Danio rerio rcc1 – Regulator of chromosome condensation

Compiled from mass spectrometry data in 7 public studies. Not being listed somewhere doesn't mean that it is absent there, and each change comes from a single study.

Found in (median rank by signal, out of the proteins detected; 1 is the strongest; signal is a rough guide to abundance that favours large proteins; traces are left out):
embryo	rank 1100 of 3800 (1 study)
PAC2 cells	rank 1600 of 6400 (1 study)
endothelial cells	rank 940 of 2000 (1 study)
sperm	rank 1800 of 4700 (1 study)
larval trunk	rank 2700 of 5700 (1 study)
atrium	rank 2900 of 5300 (1 study)
liver	rank 3300 of 5200 (1 study)
ventricle	rank 3200 of 5000 (1 study)